**Abnormal cell migration protein 18 (mig-18) in Caenorhabditis elegans**

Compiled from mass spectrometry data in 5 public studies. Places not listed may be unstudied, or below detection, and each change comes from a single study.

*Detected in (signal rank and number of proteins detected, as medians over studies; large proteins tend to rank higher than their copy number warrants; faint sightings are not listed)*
• whole animal	#2600 of 4300 (1 study)
• L4 larva	#3600 of 6000 (1 study)
• whole body	#3400 of 5200 (3 studies, 3300 to 4200)